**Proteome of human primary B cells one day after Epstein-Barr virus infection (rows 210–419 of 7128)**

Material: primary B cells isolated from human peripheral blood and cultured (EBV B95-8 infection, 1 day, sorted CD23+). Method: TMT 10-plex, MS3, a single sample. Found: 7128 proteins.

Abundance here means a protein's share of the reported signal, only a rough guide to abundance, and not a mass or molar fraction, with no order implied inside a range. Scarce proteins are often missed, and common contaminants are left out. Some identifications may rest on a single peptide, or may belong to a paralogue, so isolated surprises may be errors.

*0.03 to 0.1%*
Gene name	Organism
AARS1	Homo sapiens
ACAP2	Homo sapiens
ACO2	Homo sapiens
ADH5	Homo sapiens
ADK	Homo sapiens
AKAP9	Homo sapiens
APEX1	Homo sapiens
ARHGAP25	Homo sapiens
ARHGEF1	Homo sapiens
ARHGEF18	Homo sapiens
ARHGEF2	Homo sapiens
ARID1A	Homo sapiens
ARPC1B	Homo sapiens
ARPC3	Homo sapiens
ATP5F1B	Homo sapiens
BCAP31	Homo sapiens
BCLAF1	Homo sapiens
BIN2	Homo sapiens
BNRF1	Epstein-Barr virus
BPTF	Homo sapiens
BTK	Homo sapiens
CANX	Homo sapiens
CAPN1	Homo sapiens
CAPZB	Homo sapiens
CAT	Homo sapiens
CCT7	Homo sapiens
CD22	Homo sapiens
CD2AP	Homo sapiens
CD44	Homo sapiens
CD74	Homo sapiens
CEP135	Homo sapiens
CEP170	Homo sapiens
CHAMP1	Homo sapiens
CKAP5	Homo sapiens
CLIC1	Homo sapiens
CNOT1	Homo sapiens
COPA	Homo sapiens
COPB2	Homo sapiens
CORO1C	Homo sapiens
CS	Homo sapiens
DBNL	Homo sapiens
DCTN1	Homo sapiens
DDB1	Homo sapiens
DDX1	Homo sapiens
DDX23	Homo sapiens
DDX39B	Homo sapiens
DDX3X	Homo sapiens
DDX46	Homo sapiens
DDX5	Homo sapiens
DGKA	Homo sapiens
DHX15	Homo sapiens
DIDO1	Homo sapiens
DNAJC8	Homo sapiens
DOCK10	Homo sapiens
DOCK2	Homo sapiens
EEA1	Homo sapiens
EIF4A2	Homo sapiens
EIF4B	Homo sapiens
EIF4G1	Homo sapiens
EP400	Homo sapiens
EPB41	Homo sapiens
EPB41L2	Homo sapiens
EVL	Homo sapiens
FBL	Homo sapiens
FERMT3	Homo sapiens
FUBP1	Homo sapiens
GLOD4	Homo sapiens
GLUD1	Homo sapiens
GNAI2	Homo sapiens
GOLGA3	Homo sapiens
GOLGA4	Homo sapiens
GRIPAP1	Homo sapiens
GSR	Homo sapiens
GTF2I	Homo sapiens
H1-10	Homo sapiens
H2BC26	Homo sapiens
HMGN1	Homo sapiens
HNRNPA1	Homo sapiens
HNRNPC	Homo sapiens
HNRNPUL1	Homo sapiens
HNRNPUL2	Homo sapiens
HSPH1	Homo sapiens
HTATSF1	Homo sapiens
IDH3A	Homo sapiens
IGF2R	Homo sapiens
ITSN2	Homo sapiens
JAK1	Homo sapiens
KMT2A	Homo sapiens
LARS1	Homo sapiens
LBR	Homo sapiens
LRPPRC	Homo sapiens
LUC7L3	Homo sapiens
MAP1S	Homo sapiens
MAP4	Homo sapiens
MDH1	Homo sapiens
MDH2	Homo sapiens
MIA3	Homo sapiens
MORC3	Homo sapiens
MTA2	Homo sapiens
MYH10	Homo sapiens
MYO1G	Homo sapiens
MYO9B	Homo sapiens
NAA15	Homo sapiens
NDUFS1	Homo sapiens
NFKB1	Homo sapiens
NFKB2	Homo sapiens
NSF	Homo sapiens
NSUN2	Homo sapiens
NUP153	Homo sapiens
NUP214	Homo sapiens
PABPC1	Homo sapiens
PALM2AKAP2	Homo sapiens
PARK7	Homo sapiens
PBRM1	Homo sapiens
PCNT	Homo sapiens
PGM2	Homo sapiens
PKM	Homo sapiens
PLS3	Homo sapiens
PML	Homo sapiens
PNN	Homo sapiens
PPP2R1A	Homo sapiens
PRKCB	Homo sapiens
PRPF3	Homo sapiens
PRPF6	Homo sapiens
PSIP1	Homo sapiens
PSME1	Homo sapiens
PSME2	Homo sapiens
PSPC1	Homo sapiens
RASAL3	Homo sapiens
RBM14	Homo sapiens
RBM28	Homo sapiens
RCC2	Homo sapiens
RFTN1	Homo sapiens
RO60	Homo sapiens
ROCK1	Homo sapiens
RPL32	Homo sapiens
RPL4	Homo sapiens
RPL6	Homo sapiens
RPL7A	Homo sapiens
RPS18	Homo sapiens
RPS2	Homo sapiens
RPS3	Homo sapiens
RRBP1	Homo sapiens
RTCB	Homo sapiens
RTF1	Homo sapiens
RUFY1	Homo sapiens
SAFB	Homo sapiens
SAFB2	Homo sapiens
SART3	Homo sapiens
SCAF4	Homo sapiens
SEPTIN1	Homo sapiens
SERBP1	Homo sapiens
SETX	Homo sapiens
SF3A1	Homo sapiens
SF3B2	Homo sapiens
SIN3A	Homo sapiens
SLC25A24	Homo sapiens
SLC25A3	Homo sapiens
SLC25A6	Homo sapiens
SMAP	Homo sapiens
SMARCA4	Homo sapiens
SMARCA5	Homo sapiens
SND1	Homo sapiens
SNRNP70	Homo sapiens
SNX6	Homo sapiens
SON	Homo sapiens
SP100	Homo sapiens
SP140	Homo sapiens
SPEN	Homo sapiens
SRRM2	Homo sapiens
SSB	Homo sapiens
STAG2	Homo sapiens
STK10	Homo sapiens
STRBP	Homo sapiens
SUPT16H	Homo sapiens
SUPT5H	Homo sapiens
SUPT6H	Homo sapiens
SYNE2	Homo sapiens
TAGLN2	Homo sapiens
THOC2	Homo sapiens
THRAP3	Homo sapiens
THUMPD1	Homo sapiens
TMPO	Homo sapiens
TOMM70	Homo sapiens
TOR1AIP1	Homo sapiens
TP53BP1	Homo sapiens
TPM3	Homo sapiens
TRAF3IP3	Homo sapiens
TRIP11	Homo sapiens
TRRAP	Homo sapiens
TUBA1B	Homo sapiens
TUFM	Homo sapiens
UGGT1	Homo sapiens
UGP2	Homo sapiens
USP24	Homo sapiens
USP5	Homo sapiens
USP7	Homo sapiens
VARS1	Homo sapiens
VASP	Homo sapiens
VAV1	Homo sapiens
VCPIP1	Homo sapiens
WDR1	Homo sapiens
WDR44	Homo sapiens
WNK1	Homo sapiens
YARS1	Homo sapiens
YWHAE	Homo sapiens
ZC3H11A	Homo sapiens
ZC3H18	Homo sapiens
ZMYND8	Homo sapiens
ZNF638	Homo sapiens